== Dmel\CG16903 LD24704p, Drosophila melanogaster ==

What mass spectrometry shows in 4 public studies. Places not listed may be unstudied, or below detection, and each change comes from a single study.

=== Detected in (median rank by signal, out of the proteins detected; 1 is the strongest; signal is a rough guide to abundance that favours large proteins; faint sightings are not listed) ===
S2R+ cells [no. 3000 of 4200 (1 study)]

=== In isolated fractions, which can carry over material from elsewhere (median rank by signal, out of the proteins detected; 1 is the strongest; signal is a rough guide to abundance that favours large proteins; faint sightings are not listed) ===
embryo, nucleus [no. 670 of 3600 (1 study)]

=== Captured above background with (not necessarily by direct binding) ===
DNA pull-downs of in vitro assembled chromatin from Drosophila melanogaster embryo extract incubated with adult head nuclear extract | meta-loop anchor L34_A39 DNA vs control DNA pull-down | 2.3× (n=3)
oligo-dT polyA+ RNA pull-downs from Drosophila S2 cells | UV crosslinked vs non-crosslinked | quantified only in UV (n=3)
oligo-dT polyA+ RNA pull-downs from Drosophila S2 cells | formaldehyde crosslinked vs non-crosslinked | quantified only in FA (n=3)